Proteins recovered with FLAG-tagged CDK18 from human cancer cells

Human cancer cells expressing FLAG-tagged CDK18 were lysed and the tagged kinase was captured with anti-FLAG antibody, alongside control pull-downs from cells expressing only the FLAG tag. CDK18 is a PCTAIRE-family cyclin-dependent kinase that, together with its close relative CDK16, is activated by cyclin Y. The study proposes that these kinases phosphorylate nuclear pore components and support nuclear import of the DNA repair protein RAD51.

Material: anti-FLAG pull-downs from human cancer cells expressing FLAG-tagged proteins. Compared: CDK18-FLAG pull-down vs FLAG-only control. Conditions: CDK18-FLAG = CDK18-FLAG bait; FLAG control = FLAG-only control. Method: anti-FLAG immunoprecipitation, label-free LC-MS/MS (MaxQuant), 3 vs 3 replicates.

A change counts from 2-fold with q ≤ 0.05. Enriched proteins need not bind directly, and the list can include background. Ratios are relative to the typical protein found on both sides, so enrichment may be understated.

Of 2149 proteins compared, 1 was enriched.

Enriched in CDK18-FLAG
• CDK18 | 3600×, 3/3 agree

The bait CDK18 is strongly enriched over the tag-only control. Cyclin Y and the nuclear pore proteins proposed as substrates do not pass the enrichment test, consistent with weak or transient binding.